Protein content of baker's yeast (Saccharomyces cerevisiae) grown on glucose (1 to 418 of 2931)

Whole-cell extracts of wild-type budding yeast growing on glucose were analysed by label-free shotgun proteomics. On glucose, yeast ferments sugar to ethanol and represses respiration, gluconeogenesis and the glyoxylate cycle. This proteome is the reference state for mutants of the GID ubiquitin ligase, which turns over metabolic enzymes when cells change carbon source.

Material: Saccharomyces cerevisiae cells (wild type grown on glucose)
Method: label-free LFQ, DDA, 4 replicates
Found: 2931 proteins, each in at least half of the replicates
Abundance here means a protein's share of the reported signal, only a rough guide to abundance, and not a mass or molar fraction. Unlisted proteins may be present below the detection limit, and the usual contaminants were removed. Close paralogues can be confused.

Phosphoglycerate kinase (PGK1): 3%; Pyruvate kinase 1 (CDC19): 3%; Elongation factor 1-alpha (TEF1): 2.8%; Pyruvate decarboxylase isozyme 1 (PDC1): 2.7%; Enolase 2 (ENO2): 2.3%; Fructose-bisphosphate aldolase (FBA1): 2.2%; Glyceraldehyde-3-phosphate dehydrogenase 3 (TDH3): 2%; Elongation factor 2 (EFT1): 1.8%; Elongation factor 3A (YEF3): 1.3%; Triosephosphate isomerase (TPI1): 1.2%; Phosphoglycerate mutase 1 (GPM1): 1.2%.
Alcohol dehydrogenase 1 (ADH1): 1.2%; Peroxiredoxin AHP1 (AHP1): 0.93%; Fatty acid synthase subunit beta (FAS1): 0.91%; Glucose-6-phosphate isomerase (PGI1): 0.83%; 5-methyltetrahydropteroyltriglutamate--homocysteine methyltransferase (MET6): 0.8%; Glycerol-1-phosphate phosphohydrolase 1 (GPP1): 0.75%; Acetyl-CoA carboxylase (ACC1): 0.75%; Large ribosomal subunit protein uL3 (RPL3): 0.75%; Small ribosomal subunit protein eS4B (RPS4B/RPS4A): 0.69%; Fatty acid synthase subunit alpha (FAS2): 0.68%; Actin (ACT1): 0.68%.
Small ribosomal subunit protein RACK1 (ASC1): 0.67%; ATP-dependent RNA helicase eIF4A (TIF1): 0.64%; Small ribosomal subunit protein uS3 (RPS3): 0.64%; Adenosylhomocysteinase (SAH1): 0.61%; Small ribosomal subunit protein uS5 (RPS2): 0.53%; V-type proton ATPase catalytic subunit A (VMA1): 0.52%; Large ribosomal subunit protein uL16 (RPL10): 0.51%; Saccharopine dehydrogenase [NADP(+), L-glutamate-forming] (LYS9): 0.5%; Magnesium-activated aldehyde dehydrogenase, cytosolic (ALD6): 0.49%; Hexokinase-2 (HXK2): 0.49%; Small ribosomal subunit protein uS7 (RPS5): 0.48%.
Argininosuccinate synthase (ARG1): 0.47%; Large ribosomal subunit protein uL18 (RPL5): 0.46%; Adenosine kinase (ADO1): 0.44%; Large ribosomal subunit protein uL10 (RPP0): 0.44%; Large ribosomal subunit protein uL2B (RPL2B/RPL2A): 0.44%; Transketolase 1 (TKL1): 0.44%; Small ribosomal subunit protein uS13B (RPS18B/RPS18A): 0.43%; Ketol-acid reductoisomerase, mitochondrial (ILV5): 0.43%; Small ribosomal subunit protein eS8B (RPS8B/RPS8A): 0.43%; Small ribosomal subunit protein uS17B (RPS11B/RPS11A): 0.42%; Peptidyl-prolyl cis-trans isomerase (CPR1): 0.41%.
ATP-dependent 6-phosphofructokinase subunit alpha (PFK1): 0.4%; Large ribosomal subunit protein uL11B (RPL12B/RPL12A): 0.39%; Heat shock protein homolog SSE1 (SSE1): 0.38%; Carbamoyl phosphate synthase arginine-specific large chain (CPA2): 0.37%; Small ribosomal subunit protein uS9B (RPS16B/RPS16A): 0.36%; Small ribosomal subunit protein eS24B (RPS24B/RPS24A): 0.36%; Mannose-1-phosphate guanyltransferase (PSA1): 0.36%; Superoxide dismutase [Cu-Zn] (SOD1): 0.35%; Small ribosomal subunit protein eS6B (RPS6B/RPS6A): 0.35%; Large ribosomal subunit protein eL19 (RPL19B/RPL19A): 0.35%; Large ribosomal subunit protein eL27A (RPL27A/RPL27B): 0.33%.
Elongation factor 1-gamma 2 (TEF4): 0.33%; Serine hydroxymethyltransferase, cytosolic (SHM2): 0.33%; 6-phosphogluconate dehydrogenase, decarboxylating 1 (GND1): 0.33%; Large ribosomal subunit protein eL18B (RPL18B/RPL18A): 0.32%; Threonine synthase (THR4): 0.32%; Large ribosomal subunit protein eL20B (RPL20B/RPL20A): 0.31%; Large ribosomal subunit protein uL1B (RPL1B/RPL1A): 0.31%; Large ribosomal subunit protein uL15 (RPL28): 0.31%; Small ribosomal subunit protein eS7A (RPS7A): 0.3%; Small ribosomal subunit protein uS15 (RPS13): 0.3%; Multifunctional protein URA2 (URA2): 0.3%.
Small ribosomal subunit protein eS12 (RPS12): 0.3%; Isoleucine--tRNA ligase, cytoplasmic (ILS1): 0.29%; Peroxiredoxin TSA1 (TSA1): 0.28%; Small ribosomal subunit protein eS17B (RPS17B/RPS17A): 0.28%; Cystathionine beta-synthase (CYS4): 0.28%; Valine--tRNA ligase, mitochondrial (VAS1): 0.28%; Small ribosomal subunit protein eS19B (RPS19B/RPS19A): 0.28%; Heat shock protein SSA2 (SSA2): 0.28%; V-type proton ATPase subunit B (VMA2): 0.28%; Glutamate--tRNA ligase, cytoplasmic (GUS1): 0.27%; ATP-dependent 6-phosphofructokinase subunit beta (PFK2): 0.26%.
Lysine--tRNA ligase, cytoplasmic (KRS1): 0.26%; Inorganic pyrophosphatase (IPP1): 0.26%; Heat shock protein SSC1, mitochondrial (SSC1): 0.26%; Large ribosomal subunit protein uL29B (RPL35B/RPL35A): 0.26%; Adenylate kinase (ADK1): 0.26%; Heat shock protein 60, mitochondrial (HSP60): 0.25%; Glyceraldehyde-3-phosphate dehydrogenase 2 (TDH2): 0.25%; Aspartate--tRNA ligase, cytoplasmic (DPS1): 0.24%; Transaldolase (TAL1): 0.24%; Ribosome-associated complex subunit SSZ1 (SSZ1): 0.24%; Uncharacterized protein YNL134C (YNL134C): 0.23%.
Small ribosomal subunit protein uS8B (RPS22B/RPS22A): 0.23%; Obg-like ATPase 1 (OLA1): 0.23%; Non-selective voltage-gated ion channel 1 (POR1): 0.23%; Polyadenylate-binding protein, cytoplasmic and nuclear (PAB1): 0.23%; Aconitate hydratase, mitochondrial (ACO1): 0.22%; Homoserine dehydrogenase (HOM6): 0.22%; Leucine--tRNA ligase, cytoplasmic (CDC60): 0.21%; ATP-dependent molecular chaperone HSC82 (HSC82): 0.21%; Alanine--tRNA ligase, mitochondrial (ALA1): 0.21%; Dihydroorotate dehydrogenase (fumarate) (URA1): 0.21%; Phosphomannomutase (SEC53): 0.21%.
Glycine--tRNA ligase 1, mitochondrial (GRS1): 0.21%; Tryptophan synthase (TRP5): 0.21%; Large ribosomal subunit protein uL5B (RPL11B/RPL11A): 0.21%; Clathrin heavy chain (CHC1): 0.21%; Translationally-controlled tumor protein homolog (TMA19): 0.21%; 3-isopropylmalate dehydrogenase (LEU2): 0.2%; Small ribosomal subunit protein uS19 (RPS15): 0.2%; Importin subunit beta-4 (KAP123): 0.2%; Small ribosomal subunit protein eS25A (RPS25A/RPS25B): 0.2%; Serine--tRNA ligase, cytoplasmic (SES1): 0.19%; Threonine--tRNA ligase, cytoplasmic (THS1): 0.19%.
Aspartate-semialdehyde dehydrogenase (HOM2): 0.19%; Cell division control protein 48 (CDC48): 0.19%; GMP synthase [glutamine-hydrolyzing] (GUA1): 0.19%; L-2-aminoadipate reductase (LYS2): 0.19%; Small ribosomal subunit protein uS10 (RPS20): 0.19%; Elongation factor 1-beta (EFB1): 0.18%; Cystathionine gamma-lyase (CYS3): 0.18%; Pentafunctional AROM polypeptide (ARO1): 0.18%; Homoisocitrate dehydrogenase, mitochondrial (LYS12): 0.18%; Arginine--tRNA ligase, cytoplasmic (YDR341C): 0.18%; Protein SCP160 (SCP160): 0.17%.
Spermidine synthase SPE3 (SPE3): 0.17%; Polyol phosphate phosphatase PYP1 (PYP1): 0.17%; Ubiquitin-activating enzyme E1 1 (UBA1): 0.17%; Hydroxymethylglutaryl-CoA synthase (ERG13): 0.17%; D-2-hydroxyglutarate--pyruvate transhydrogenase DLD3 (DLD3): 0.17%; Putative proline--tRNA ligase YHR020W (YHR020W): 0.16%; ATP synthase subunit alpha, mitochondrial (ATP1): 0.16%; Large ribosomal subunit protein uL23 (RPL25): 0.16%; NADPH dehydrogenase 2 (OYE2): 0.16%; Guanylate kinase (GUK1): 0.16%; eIF-2-alpha kinase activator GCN1 (GCN1): 0.16%.
Large ribosomal subunit protein eL30 (RPL30): 0.16%; ATP synthase subunit beta, mitochondrial (ATP2): 0.16%; Small ribosomal subunit protein eS27B (RPS27B/RPS27A): 0.15%; Aromatic/aminoadipate aminotransferase 1 (ARO8): 0.15%; Protein ARG5,6, mitochondrial (ARG5,6): 0.15%; Carbamoyl phosphate synthase arginine-specific small chain (CPA1): 0.15%; Large ribosomal subunit protein eL32 (RPL32): 0.15%; ATP-dependent RNA helicase SUB2 (SUB2): 0.15%; Eukaryotic translation initiation factor 5A-1 (HYP2): 0.15%; Small ribosomal subunit protein uS12B (RPS23B/RPS23A): 0.15%; Acetyl-coenzyme A synthetase 2 (ACS2): 0.15%.
Large ribosomal subunit protein uL13B (RPL16B): 0.15%; Aspartate aminotransferase, cytoplasmic (AAT2): 0.15%; Endoplasmic reticulum chaperone BiP (KAR2): 0.15%; Large ribosomal subunit protein eL43B (RPL43B/RPL43A): 0.14%; Acetyl-CoA acetyltransferase (ERG10): 0.14%; FK506-binding protein 1 (FPR1): 0.14%; tRNA-aminoacylation cofactor ARC1 (ARC1): 0.14%; C-1-tetrahydrofolate synthase, cytoplasmic (ADE3): 0.13%; Heat shock protein SSA1 (SSA1): 0.13%; Phosphoribosylformylglycinamidine synthase (ADE6): 0.13%; Asparagine synthetase [glutamine-hydrolyzing] 2 (ASN2): 0.13%.
Glutamine synthetase (GLN1): 0.13%; Methionine--tRNA ligase, cytoplasmic (MES1): 0.13%; Saccharopine dehydrogenase [NAD(+), L-lysine-forming] (LYS1): 0.13%; Flavohemoprotein (YHB1): 0.13%; Deoxyhypusine hydroxylase (LIA1): 0.13%; Asparagine--tRNA ligase, cytoplasmic (DED81): 0.13%; Suppressor protein STM1 (STM1): 0.12%; Protein APA1 (APA1): 0.12%; Large ribosomal subunit protein uL14B (RPL23B/RPL23A): 0.12%; Heat shock protein STI1 (STI1): 0.12%; Enolase 1 (ENO1): 0.12%.
Acetylornithine aminotransferase, mitochondrial (ARG8): 0.12%; Phenylalanine--tRNA ligase beta subunit (FRS1): 0.12%; Histidine biosynthesis trifunctional protein (HIS4): 0.12%; Protein disulfide-isomerase (PDI1): 0.12%; Isocitrate dehydrogenase [NADP], mitochondrial (IDP1): 0.12%; Mannose-6-phosphate isomerase (PMI40): 0.11%; Homocitrate dehydratase, mitochondrial (ACO2): 0.11%; Cofilin (COF1): 0.11%; Phospho-2-dehydro-3-deoxyheptonate aldolase, tyrosine-inhibited (ARO4): 0.11%; NADPH-dependent alpha-keto amide reductase (YDL124W): 0.11%; Homocitrate synthase, cytosolic isozyme (LYS20): 0.11%.
Reticulon-like protein 1 (RTN1): 0.11%; Glutamate synthase [NADH] (GLT1): 0.11%; Protein MMF1, mitochondrial (MMF1): 0.11%; Clustered mitochondria protein 1 (CLU1): 0.11%; Thioredoxin reductase 1 (TRR1): 0.11%; Glutamine--tRNA ligase (GLN4): 0.11%; Plasma membrane ATPase 1 (PMA1): 0.1%; Ribonucleoside-diphosphate reductase small chain 2 (RNR4): 0.1%; Large ribosomal subunit protein eL34A (RPL34A/RPL34B): 0.1%; Bifunctional purine biosynthetic protein ADE5,7 (ADE57): 0.1%; Eukaryotic translation initiation factor 3 subunit A (RPG1): 0.1%.
Dihydroxy-acid dehydratase, mitochondrial (ILV3): 0.1%; S-adenosylmethionine synthase 1 (SAM1): 0.1%; Zuotin (ZUO1): 0.099%; Ornithine carbamoyltransferase (ARG3): 0.098%; NADP-dependent alcohol dehydrogenase 6 (ADH6): 0.098%; Sterol 24-C-methyltransferase ERG6 (ERG6): 0.096%; Heat shock protein 104 (HSP104): 0.096%; Uncharacterized protein YLR179C (YLR179C): 0.095%; ATP-dependent RNA helicase DED1 (DED1): 0.094%; UTP--glucose-1-phosphate uridylyltransferase (UGP1): 0.094%; Coatomer subunit alpha (COP1): 0.093%.
Large ribosomal subunit protein eL8B (RPL8B): 0.093%; Large ribosomal subunit protein eL15A (RPL15A): 0.092%; Mitochondrial protein import protein MAS5 (YDJ1): 0.092%; Asparagine synthetase [glutamine-hydrolyzing] 1 (ASN1): 0.091%; Low specificity L-threonine aldolase (GLY1): 0.091%; Phenylalanine--tRNA ligase alpha subunit (FRS2): 0.091%; Small ribosomal subunit protein eS1B (RPS1B): 0.091%; Homocysteine/cysteine synthase (MET17): 0.09%; Large ribosomal subunit protein uL13A (RPL16A): 0.089%; Fimbrin (SAC6): 0.088%; Tyrosine--tRNA ligase, cytoplasmic (TYS1): 0.088%.
Small ribosomal subunit protein eS1A (RPS1A): 0.088%; Large ribosomal subunit protein eL6A (RPL6A): 0.086%; S-adenosylmethionine synthase 2 (SAM2): 0.086%; Elongation factor 1-gamma 1 (CAM1): 0.085%; V-type proton ATPase subunit E (VMA4): 0.084%; Small ribosomal subunit protein eS7B (RPS7B): 0.084%; Eukaryotic translation initiation factor 2 subunit gamma (GCD11): 0.084%; Polyamine N-acetyltransferase 1 (PAA1): 0.082%; [NU+] prion formation protein 1 (NEW1): 0.081%; Argininosuccinate lyase (ARG4): 0.081%; ABC transporter ATP-binding protein ARB1 (ARB1): 0.08%.
NADP-specific glutamate dehydrogenase 1 (GDH1): 0.079%; ADP,ATP carrier protein 2 (PET9): 0.079%; Eukaryotic translation initiation factor 3 subunit C (NIP1): 0.079%; V-type proton ATPase subunit C (VMA5): 0.078%; Acetolactate synthase catalytic subunit, mitochondrial (ILV2): 0.077%; Farnesyl pyrophosphate synthase (ERG20): 0.077%; Adenosine 5'-monophosphoramidase HNT1 (HNT1): 0.077%; Chorismate synthase ARO2 (ARO2): 0.077%; Uracil phosphoribosyltransferase (FUR1): 0.077%; 6-phosphogluconolactonase 3 (SOL3): 0.076%; Glucose-6-phosphate 1-epimerase (YMR099C): 0.076%.
Large ribosomal subunit protein eL6B (RPL6B): 0.076%; Histidine--tRNA ligase, mitochondrial (HTS1): 0.075%; Ribosome-associated molecular chaperone SSB1 (SSB1): 0.075%; Cysteine--tRNA ligase (YNL247W): 0.075%; Deoxyhypusine synthase (DYS1): 0.075%; Cys-Gly metallodipeptidase DUG1 (DUG1): 0.075%; Coatomer subunit beta' (SEC27): 0.075%; Sphingolipid long chain base-responsive protein PIL1 (PIL1): 0.075%; Homoaconitase, mitochondrial (LYS4): 0.075%; Nuclear segregation protein BFR1 (BFR1): 0.073%; NADP-dependent 3-hydroxy acid dehydrogenase (YMR226C): 0.073%.
T-complex protein 1 subunit theta (CCT8): 0.073%; Acetolactate synthase small subunit, mitochondrial (ILV6): 0.072%; Protein HRI1 (HRI1): 0.072%; Endoplasmic reticulum transmembrane helix translocase (SPF1): 0.071%; Ubiquitin-ribosomal protein eS31 fusion protein (RPS31): 0.071%; Phosphoserine aminotransferase (SER1): 0.07%; Adenine phosphoribosyltransferase 1 (APT1): 0.07%; Protein transport protein SEC23 (SEC23): 0.07%; Saccharopepsin (PEP4): 0.069%; Small COPII coat GTPase SAR1 (SAR1): 0.069%; Eukaryotic translation initiation factor 5B (FUN12): 0.068%.
T-complex protein 1 subunit gamma (CCT3): 0.068%; Long-chain-fatty-acid--CoA ligase 1 (FAA1): 0.068%; Dolichol-phosphate mannosyltransferase (DPM1): 0.068%; Ran GTPase-activating protein 1 (RNA1): 0.067%; Dihydroorotase (URA4): 0.067%; Alcohol dehydrogenase 3, mitochondrial (ADH3): 0.067%; Tubulin beta chain (TUB2): 0.066%; Coatomer subunit gamma (SEC21): 0.066%; Eukaryotic translation initiation factor 3 subunit B (PRT1): 0.066%; Glucokinase-1 (GLK1): 0.065%; V-type proton ATPase subunit H (VMA13): 0.065%.
Citrate synthase, mitochondrial (CIT1): 0.065%; SEC14 cytosolic factor (SEC14): 0.065%; Protein BMH1 (BMH1): 0.065%; Isocitrate dehydrogenase [NAD] subunit 2, mitochondrial (IDH2): 0.065%; Translation initiation factor RLI1 (RLI1): 0.064%; Vacuolar protein sorting-associated protein 1 (VPS1): 0.064%; Ubiquitin-conjugating enzyme E2 4 (UBC4): 0.064%; Eukaryotic translation initiation factor 5 (TIF5): 0.063%; Actin-binding protein (ABP1): 0.063%; 5'-3' exoribonuclease 1 (XRN1): 0.063%; Gamma-glutamyl phosphate reductase (PRO2): 0.063%.
Aminopeptidase 2, mitochondrial (APE2): 0.063%; Ribonucleoside-diphosphate reductase small chain 1 (RNR2): 0.062%; Glutamine--fructose-6-phosphate aminotransferase [isomerizing] (GFA1): 0.061%; Adenylosuccinate lyase (ADE13): 0.061%; Transcriptional modulator WTM1 (WTM1): 0.061%; Glycerol-3-phosphate dehydrogenase [NAD(+)] 1 (GPD1): 0.06%; Dihydrolipoyl dehydrogenase, mitochondrial (LPD1): 0.06%; 26S proteasome regulatory subunit RPN1 (RPN1): 0.06%; ATP phosphoribosyltransferase (HIS1): 0.059%; 6,7-dimethyl-8-ribityllumazine synthase (RIB4): 0.059%; Glutathione reductase (GLR1): 0.059%.
Isopentenyl-diphosphate delta-isomerase (IDI1): 0.059%; Isocitrate dehydrogenase [NAD] subunit 1, mitochondrial (IDH1): 0.058%; Dihydroxyacetone kinase 1 (DAK1): 0.058%; Multisite-specific tRNA:(cytosine-C(5))-methyltransferase (NCL1): 0.058%; T-complex protein 1 subunit alpha (TCP1): 0.057%; D-arabinose dehydrogenase [NAD(P)+] heavy chain (ARA1): 0.057%; Fumarate reductase 1 (FRD1): 0.056%; Large ribosomal subunit protein eL8A (RPL8A): 0.056%; Serine hydroxymethyltransferase, mitochondrial (SHM1): 0.056%; Eukaryotic translation initiation factor 4B (TIF3): 0.056%; Profilin (PFY1): 0.056%.
Aldehyde reductase YPR1 (YPR1): 0.056%; NADPH-dependent methylglyoxal reductase GRE2 (GRE2): 0.056%; CTP synthase 1 (URA7): 0.056%; Sphingolipid long chain base-responsive protein LSP1 (LSP1): 0.056%; Large ribosomal subunit protein eL38 (RPL38): 0.055%; Orotate phosphoribosyltransferase 1 (URA5): 0.055%; Alpha,alpha-trehalose-phosphate synthase [UDP-forming] 56 kDa subunit (TPS1): 0.055%; Exocyst complex component SEC6 (SEC6): 0.055%; T-complex protein 1 subunit zeta (CCT6): 0.055%; Tryptophan--tRNA ligase, cytoplasmic (WRS1): 0.054%; V-type proton ATPase subunit a, vacuolar isoform (VPH1): 0.054%.
Phosphatidylinositol-3-phosphatase SAC1 (SAC1): 0.054%; Ribosome-associated molecular chaperone SSB2 (SSB2): 0.054%; NADPH-dependent aldose reductase GRE3 (GRE3): 0.054%; Small glutamine-rich tetratricopeptide repeat-containing protein 2 (SGT2): 0.053%; Glycerol-1-phosphate phosphohydrolase 2 (GPP2): 0.053%; rRNA 2'-O-methyltransferase fibrillarin (NOP1): 0.053%; Homocysteine S-methyltransferase 2 (SAM4): 0.053%; Protein HMF1 (HMF1): 0.053%; Eukaryotic translation initiation factor 4E (CDC33): 0.052%; Eukaryotic translation initiation factor 2 subunit alpha (SUI2): 0.052%; ATPase GET3 (GET3): 0.052%.
26S proteasome regulatory subunit RPN2 (RPN2): 0.052%; Pyruvate kinase 2 (PYK2): 0.052%; Large ribosomal subunit protein uL4A (RPL4A): 0.051%; Imidazole glycerol phosphate synthase hisHF (HIS7): 0.051%; Anthranilate synthase component 1 (TRP2): 0.051%; ATP-dependent RNA helicase DBP2 (DBP2): 0.051%; Peptidyl-prolyl cis-trans isomerase CPR6 (CPR6): 0.051%; Nuclear transport factor 2 (NTF2): 0.051%; T-complex protein 1 subunit beta (CCT2): 0.051%; Eukaryotic translation initiation factor 3 subunit I (TIF34): 0.05%; Nicotinate phosphoribosyltransferase (NPT1): 0.05%.
Protoplast secreted protein 2 (PST2): 0.05%; Thioredoxin-1 (TRX1): 0.05%; Large ribosomal subunit protein eL21A (RPL21A): 0.049%; T-complex protein 1 subunit delta (CCT4): 0.049%; Mitochondrial phosphate carrier protein (MIR1): 0.049%; Thioredoxin-2 (TRX2): 0.049%; T-complex protein 1 subunit eta (CCT7): 0.049%; Protein GVP36 (GVP36): 0.049%; Protein transport protein SEC31 (SEC31): 0.048%; Peptidyl-prolyl cis-trans isomerase C, mitochondrial (CPR3): 0.048%; Nascent polypeptide-associated complex subunit alpha (EGD2): 0.048%.
SRP-independent targeting protein 3 (PHO88): 0.048%; rRNA biogenesis protein RRP5 (RRP5): 0.048%; Nuclear localization sequence-binding protein (NSR1): 0.048%; Glucose-6-phosphate 1-dehydrogenase (ZWF1): 0.047%; Threonine dehydratase, mitochondrial (ILV1): 0.047%; T-complex protein 1 subunit epsilon (CCT5): 0.047%; ATP-dependent RNA helicase DHH1 (DHH1): 0.047%; NADPH-dependent aldehyde reductase ARI1 (ARI1): 0.047%; Uncharacterized protein YMR315W (YMR315W): 0.046%; Oxysterol-binding protein homolog 4 (KES1): 0.046%; Coatomer subunit beta (SEC26): 0.046%.
Nascent polypeptide-associated complex subunit beta-1 (EGD1): 0.046%; Fumarate hydratase, mitochondrial (FUM1): 0.046%; Large ribosomal subunit protein eL22A (RPL22A): 0.046%; Homoserine kinase (THR1): 0.045%; Adenylosuccinate synthetase (ADE12): 0.045%; Potassium-activated aldehyde dehydrogenase, mitochondrial (ALD4): 0.045%; Malate dehydrogenase, mitochondrial (MDH1): 0.045%; Large ribosomal subunit protein eL39 (RPL39): 0.045%; Eukaryotic peptide chain release factor subunit 1 (SUP45): 0.045%; ADP-ribosylation factor 1 (ARF1): 0.044%; Protein arginine N-methyltransferase SFM1 (SFM1): 0.044%.
Phosphoribosylaminoimidazole-succinocarboxamide synthase (ADE1): 0.044%; Trehalose synthase complex regulatory subunit TSL1 (TSL1): 0.044%; Probable pseudouridine-5'-phosphatase YKL033W-A (YKL033W-A): 0.044%; Nucleolar protein 56 (NOP56): 0.044%; Mitochondrial import receptor subunit TOM70 (TOM70): 0.043%; Exportin-1 (CRM1): 0.043%; Protein GCN20 (GCN20): 0.043%; C-1-tetrahydrofolate synthase, mitochondrial (MIS1): 0.043%; Serine/threonine-protein kinase TOR1 (TOR1): 0.043%; Large ribosomal subunit protein uL6A (RPL9A): 0.043%; Aminopeptidase Y (APE3): 0.042%.
Tricalbin-3 (TCB3): 0.042%; Midasin (MDN1): 0.042%; Protein SIS1 (SIS1): 0.041%; Cytochrome b-c1 complex subunit 2, mitochondrial (QCR2): 0.041%; Nucleoside diphosphate kinase (YNK1): 0.04%; Uridylate kinase (URA6): 0.04%; Ribonucleoside-diphosphate reductase large chain 1 (RNR1): 0.04%; NADH-cytochrome b5 reductase 1 (CBR1): 0.04%; Adenine deaminase (AAH1): 0.04%; Hexokinase-1 (HXK1): 0.04%; 3-isopropylmalate dehydratase (LEU1): 0.04%.
Methionine aminopeptidase 1 (MAP1): 0.039%; 26S proteasome regulatory subunit RPN6 (RPN6): 0.039%; Synaptobrevin homolog YKT6 (YKT6): 0.039%; Multifunctional tryptophan biosynthesis protein (TRP3): 0.039%; Phosphomevalonate kinase (ERG8): 0.039%; Ribulose-phosphate 3-epimerase (RPE1): 0.039%; Rab GDP-dissociation inhibitor (GDI1): 0.039%; 1,3-beta-glucan synthase component FKS1 (FKS1): 0.039%; Co-chaperone protein SBA1 (SBA1): 0.039%; Cytochrome b-c1 complex subunit 1, mitochondrial (COR1): 0.039%; Acyl-CoA desaturase 1 (OLE1): 0.039%.
Eukaryotic peptide chain release factor GTP-binding subunit (SUP35): 0.038%; Adenylyl cyclase-associated protein (SRV2): 0.038%; Protein PBDC1 homolog (YPL225W): 0.038%; Diphosphomevalonate decarboxylase (MVD1): 0.038%; DNA-directed RNA polymerase I subunit RPA190 (RPA190): 0.038%; Homocitrate synthase, mitochondrial (LYS21): 0.037%; Dolichyl-phosphate-mannose--protein mannosyltransferase 2 (PMT2): 0.037%; Branched-chain-amino-acid aminotransferase, mitochondrial (BAT1): 0.037%; 2-oxoglutarate dehydrogenase, mitochondrial (KGD1): 0.037%; Protein transport protein SEC24 (SEC24): 0.037%; Importin subunit alpha (SRP1): 0.037%.
Ran-specific GTPase-activating protein 1 (YRB1): 0.037%; Glycine cleavage system H protein, mitochondrial (GCV3): 0.037%; DNA-directed RNA polymerase I subunit RPA135 (RPA135): 0.037%; NADPH--cytochrome P450 reductase (NCP1): 0.036%; Elongation factor Tu, mitochondrial (TUF1): 0.036%; DNA-directed RNA polymerase II subunit RPB1 (RPO21): 0.036%; 3,4-dihydroxy-2-butanone 4-phosphate synthase (RIB3): 0.036%; NAD-dependent malic enzyme, mitochondrial (MAE1): 0.036%; Pyrroline-5-carboxylate reductase (PRO3): 0.036%; Glutathione-independent glyoxalase HSP31 (HSP31): 0.036%; Glyceraldehyde-3-phosphate dehydrogenase 1 (TDH1): 0.036%.

Glycolytic and fermentative enzymes dominate the top of the list: phosphoglycerate kinase, pyruvate kinase, pyruvate decarboxylase, enolase, aldolase, GAPDH and ADH1, alongside translation elongation factors. Hexokinase 2, the main glucose-phase hexokinase, also ranks high, as does fatty acid synthase, which fits rapid fermentative growth. Values are each protein's share of the total measured signal, not absolute amounts.